**Mus musculus Hepacam2 HEPACAM family member 2**

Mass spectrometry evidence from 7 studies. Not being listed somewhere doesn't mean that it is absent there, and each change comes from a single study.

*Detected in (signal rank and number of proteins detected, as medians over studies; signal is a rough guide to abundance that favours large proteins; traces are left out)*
- MIN6 cells [#3800 of 5600 (2 studies, 1900 to 5700)]
- pancreatic islets [#5200 of 8500 (2 studies)]
- intestinal epithelial cells [#5000 of 7300 (1 study)]
- colon [#6100 of 8800 (1 study)]

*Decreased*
- pancreatic islets of female mice; beta-cell Vps41 knockout vs floxed control: 1.9× (n=3)